## Proteins in honeybee (Apis mellifera) venom from a coastal site in central Chile [1-223 of 446]

Venom was collected from honeybee colonies near the coast in the Valparaíso Region of Chile by electrical stimulation over glass plates, then scraped off and pooled across four colonies. Bee venom is a secretion of the venom gland dominated by the membrane-lytic peptide melittin and the enzyme phospholipase A2, with hyaluronidase and other enzymes and allergens in smaller amounts. The pooled material was digested and analysed by mass spectrometry.

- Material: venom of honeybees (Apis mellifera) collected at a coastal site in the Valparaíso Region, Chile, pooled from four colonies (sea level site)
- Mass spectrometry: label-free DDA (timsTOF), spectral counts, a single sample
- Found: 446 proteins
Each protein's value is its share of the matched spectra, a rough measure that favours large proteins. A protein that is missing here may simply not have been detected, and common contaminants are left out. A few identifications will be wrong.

rank,symbol,name,share (ppm)
1,P00630,Phospholipase A2,60000
2,Q08169,Hyaluronidase,59000
3,MELT,Melittin,47000
4,LOC408961,Apolipophorins,41000
5,LOC410337,Venom dipeptidyl peptidase 4 isoform X1,28000
6,Vg,Vitellogenin,26000
7,B2D0J5,Venom carboxylesterase-6,22000
8,Mrjp9,Major royal jelly protein 9,22000
9,Q5BLY5,Venom acid phosphatase Acph-1,20000
10,408808,Prosaposin isoform X1,17000
11,408851,Cysteine proteinase CG12163 isoform X2,16000
12,Tsf1,Transferrin,16000
13,408666,Uncharacterized protein LOC408666,15000
14,551205,Glucosidase II subunit alpha,14000
15,Ppib,Peptidyl-prolyl cis-trans isomerase,14000
16,Mrjp8,Major royal jelly protein 8,13000
17,LOC408600,Nucleobindin-2,12000
18,LOC503505,Icarapin-like isoform X1,12000
19,Mrjp1,Major royal jelly protein 1,12000
20,Hsc70-3,Heat shock protein cognate 3 precursor,11000
21,LOC100576383,"alpha-1,2-Mannosidase",8000
22,LOC551435,Protein disulfide-isomerase,7900
23,Q8MQS8,Venom serine protease 34,7900
24,LOC551763,Hypoxia up-regulated protein 1,7500
25,724341,Endoplasmic reticulum resident protein 29,7200
26,Mrjp3,Major royal jelly protein 3,7100
27,410451,Carboxypeptidase,6700
28,LOC724816,Carboxypeptidase D,6700
29,Mrjp2,Major royal jelly protein 2,6600
30,Hex70a,Hexamerin 70a,6200
31,LOC408874,chitinase,6000
32,LOC409143,Venom serine protease 34 isoform X1,6000
33,LOC113218576,lysozyme,5900
34,LOC409468,A disintegrin and metalloproteinase with thrombospondin motifs 8 isoform X1,5800
35,LOC724436,phospholipase A2,5700
36,P83563,Allergen Api m 6.03 / Api m 6.04,5600
37,LOC725756,Beta-galactosidase,5500
38,550671,CLIP domain-containing serine protease,5500
39,LOC552223,DnaJ homolog shv,5400
40,406122,Actin related protein 1,5300
41,LOC411006,Endoplasmic reticulum lectin 1,5200
42,LOC409474,Laminin subunit gamma-1,5100
43,LOC412898,peptidylglycine monooxygenase,5100
44,100578168,Fucosyltransferase,5000
45,LOC413324,Chitinase-like protein Idgf4 isoform X2,4700
46,409165,Calreticulin,4400
47,552191,Endoplasmic reticulum resident protein 44 isoform X2,4300
48,LOC100578030,Antichymotrypsin-2 isoform X1,4200
49,LOC409911,Protein disulfide-isomerase,4200
50,LOC409517,Digestive cysteine proteinase 1,4100
51,412150,Heat shock protein 83,4100
52,LOC551664,Palmitoyl-protein thioesterase 1,4000
53,725215,Venom acid phosphatase Acph-1,3900
54,408327,Uncharacterized protein LOC408327,3900
55,413256,Uncharacterized protein LOC413256,3800
56,LOC410733,Glucose dehydrogenase,3800
57,Obp14,Odorant binding protein 14 precursor,3800
58,LOC410975,Uncharacterized protein LOC410975 isoform X1,3700
59,LOC551651,Ferritin,3700
60,411647,Calumenin,3600
61,551273,Lysosomal Pro-X carboxypeptidase,3600
62,726269,Glutathione peroxidase,3400
63,409341,Lysosomal aspartic protease,3300
64,PPO,Phenoloxidase subunit A3,3300
65,LOC551913,Protein CREG1,3300
66,LOC412838,Alpha-mannosidase,3300
67,LOC724703,Modular serine protease,3200
68,409708,Glucosylceramidase,3100
69,LOC100578909,"Procollagen-lysine,2-oxoglutarate 5-dioxygenase 3 isoform X1",3000
70,LOC724644,Uncharacterized protein LOC724644,2800
71,Hsc70-4,Heat shock protein cognate 4,2800
72,409801,Carboxylic ester hydrolase,2700
73,Mrjp5,Major royal jelly protein 5,2700
74,727510,Lactosylceramide 4-alpha-galactosyltransferase isoform X2,2600
75,LOC410362,MOXD1 homolog 2,2600
76,LOC410035,Dorsal-ventral patterning protein Sog isoform X2,2600
77,LOC410734,Glucose dehydrogenase,2600
78,LOC551807,Neurexin-4 isoform X4,2500
79,LOC408618,Furin-like protease 2 isoform X1,2500
80,Mrjp7,Major royal jelly protein 7,2400
81,LOC100578744,Apolipoprotein D,2300
82,544670,Elongation factor 1-alpha,2300
83,LOC409843,"Myosin heavy chain, muscle isoform X7",2300
84,A4,Apolipophorin-III-like protein precursor,2300
85,LOC552836,Uncharacterized protein LOC552836,2300
86,724779,Protein artichoke,2200
87,Hex110,Hexamerin 110,2200
88,Cpap3-b,Cuticular protein analogous to peritrophins 3-B precursor,2200
89,552756,Cathepsin L1,2200
90,LOC550884,N-sulphoglucosamine sulphohydrolase,2100
91,409790,Multiple coagulation factor deficiency protein 2 homolog,2100
92,LOC724811,kynurenine--oxoglutarate transaminase,2100
93,551766,ATP synthase subunit beta,2100
94,410663,Selenoprotein F,2000
95,LOC412198,UDP-glucose:glycoprotein glucosyltransferase isoform X1,2000
96,410539,Protein 5NUC,2000
97,LOC552228,Renin receptor isoform X2,2000
98,Mrjp4,Major royal jelly protein 4,2000
99,LOC725048,Nodal modulator 3 isoform X2,1900
100,LOC102656186,Trypsin-5 isoform X1,1900
101,C1q-VP,C1q-like venom protein,1800
102,413977,Calsyntenin-1,1800
103,LOC410801,Cathepsin L1,1800
104,550798,Protein ERGIC-53,1800
105,LOC725661,Uncharacterized protein LOC725661,1800
106,LOC102655788,Uncharacterized protein LOC102655788,1800
107,551684,Ferritin,1700
108,725931,Multiple inositol polyphosphate phosphatase 1,1700
109,LOC726444,Ectonucleoside triphosphate diphosphohydrolase 5,1700
110,LOC724421,Fibrillin-2,1700
111,LOC409663,lysozyme,1700
112,LOC413441,DnaJ homolog subfamily C member 3,1600
113,LOC726320,Serine protease inhibitor 27A isoform X1,1600
114,LOC102656570,Glucose dehydrogenase,1600
115,LOC552683,Chitinase domain-containing protein 1,1600
116,406146,Hyaluronidase,1600
117,LOC406081,Glucose oxidase,1600
118,551922,NPC intracellular cholesterol transporter 2 homolog a,1600
119,LOC409814,Beta-glucuronidase,1600
120,100576444,Chymotrypsin inhibitor,1600
121,LOC411889,Serine protease K12H4.7,1500
122,552747,Glucosidase 2 subunit beta,1500
123,P56682,Chymotrypsin inhibitor,1500
124,413478,Spermine oxidase,1500
125,413749,Serine protease inhibitor 88Ea isoform X1,1500
126,LOC409091,Neurotrimin,1500
127,552086,Aldose 1-epimerase,1500
128,LOC551373,Ectonucleoside triphosphate diphosphohydrolase 5 isoform X1,1400
129,LOC100577054,Uncharacterized protein LOC100577054 isoform X1,1400
130,412394,alpha-L-fucosidase,1400
131,LOC412513,Uncharacterized protein LOC412513,1400
132,Obp21,Odorant binding protein 21 precursor,1400
133,107965279,phospholipase A1,1400
134,LOC413627,Regucalcin,1400
135,LOC726698,Serine protease snake,1300
136,552091,Group XV phospholipase A2 isoform X1,1300
137,Rpn1,Dolichyl-diphosphooligosaccharide--protein glycosyltransferase subunit 1,1300
138,409890,Peptidyl-prolyl cis-trans isomerase,1300
139,Q17058,Alpha-glucosidase,1300
140,LOC409861,Nucleoside diphosphate kinase,1300
141,Q5BLY4,Icarapin-like,1300
142,Obp13,OBP13,1300
143,P01499,Mast cell degranulating peptide,1200
144,408807,IRP30,1200
145,412886,Tubulin alpha chain,1200
146,552600,GILT-like protein 1,1200
147,LOC412835,Nucleoporin NUP35,1200
148,PGAM2,Phosphoglycerate mutase,1200
149,LOC107963996,Leucine-rich repeat-containing protein 70,1200
150,409004,Ras-related protein Rab6 isoform X1,1200
151,LOC100576326,Phenoloxidase-activating factor 2 isoform X1,1200
152,LOC725041,Leucine-rich repeat-containing protein 15,1100
153,107965322,Gamma-interferon-inducible lysosomal thiol reductase,1100
154,LOC412045,Dolichyl-diphosphooligosaccharide--protein glycosyltransferase subunit 2,1100
155,Tpi,Triosephosphate isomerase,1100
156,552382,Alpha-mannosidase,1100
157,LOC725122,Uncharacterized protein LOC725122 isoform X2,1100
158,LOC409368,interferon-related developmental regulator 1-like,1100
159,724386,NPC intracellular cholesterol transporter 2,1100
160,494523,Glutathione peroxidase,1000
161,551044,Glucose dehydrogenase,1000
162,LOC411748,protein kinase C-binding protein NELL1,1000
163,411576,Phosphoglycerate kinase,1000
164,CUTA,Protein CutA homolog isoform X1,1000
165,LOC725273,Uncharacterized protein LOC725273 isoform X1,1000
166,LOC552678,Enolase,1000
167,102654353,Fucosyltransferase,1000
168,LOC726421,Membrane metallo-endopeptidase-like 1 isoform X2,980
169,409384,Heat shock protein 60A,980
170,LOC102654405,Uncharacterized protein LOC102654405,940
171,409999,Lipase,940
172,408516,Protein D2 isoform X3,940
173,LOC409281,Protein sel-1 homolog 1,940
174,413429,Purple acid phosphatase,940
175,LOC725038,NPC intracellular cholesterol transporter 2 homolog a,940
176,412543,Uncharacterized protein LOC412543 isoform X1,940
177,100577527,Uncharacterized protein LOC100577527,940
178,551603,Ras-related protein Rab-11A,910
179,551975,Peroxiredoxin-like protein,910
180,727472,Peptidoglycan-recognition protein,910
181,727146,Sphingomyelin phosphodiesterase,910
182,LOC552636,Dipeptidase,880
183,409114,ATP synthase subunit alpha,880
184,725813,Uncharacterized protein LOC725813,880
185,Hsp90,Heat shock protein 83,880
186,408782,Tubulin beta chain,880
187,409398,Superoxide dismutase,880
188,100577408,Leukocyte elastase inhibitor,880
189,C0HLU0,Secapin-1,880
190,551617,Uncharacterized protein LOC551617,880
191,LOC725552,DNA-directed RNA polymerase subunit,840
192,408950,Malate dehydrogenase,840
193,725718,Cofilin/actin-depolymerizing factor homolog,840
194,LOC413274,guanylate cyclase,840
195,LOC410986,Tolloid-like protein 1 isoform X5,810
196,H9KQJ7,Omega-conotoxin-like protein 1,810
197,LOC550785,Fructose-bisphosphate aldolase,810
198,LOC726818,Beta-hexosaminidase,810
199,LOC725788,Plexin domain-containing protein 2 isoform X1,810
200,726182,Larval-specific very high density lipoprotein precursor,810
201,LOC113218958,Superoxide dismutase,770
202,409709,Glucosylceramidase,770
203,LOC552428,Uncharacterized protein LOC552428,770
204,412393,Cytosolic non-specific dipeptidase,770
205,LOC724308,trypsin,770
206,LOC726352,Transmembrane protease serine 11B-like protein,740
207,Obp4,Odorant binding protein 4 precursor,740
208,LOC410890,Protein seele,740
209,412526,Protein disulfide-isomerase A6 homolog,740
210,P56587,Tertiapin,740
211,725230,Histone H4,740
212,LOC552077,ER membrane protein complex subunit 1,710
213,409126,Ras-related protein Rab-2,710
214,LOC408937,SPARC,710
215,408426,Lysosomal thioesterase PPT2 homolog isoform X1,710
216,410122,Glyceraldehyde-3-phosphate dehydrogenase,670
217,LOC413792,Nucleoprotein TPR isoform X1,670
218,408621,ER membrane protein complex subunit 7,670
219,LOC408603,Glucose dehydrogenase,670
220,102654987,Ras-related protein Rab-1A,640
221,409167,Translation elongation factor 2 isoform X1,640
222,B2D0J4,Venom dipeptidyl peptidase 4,640
223,LOC409787,"paramyosin, long form",640

Phospholipase A2, hyaluronidase and melittin lead the list, followed by other known venom enzymes such as venom dipeptidyl peptidase 4, carboxylesterase-6 and acid phosphatase Acph-1. Spectral counts understate short peptides, so melittin, a 26-residue peptide, ranks lower than its known dominance in venom. Hemolymph proteins such as apolipophorins and vitellogenin are also prominent and may partly come from body fluids picked up during collection.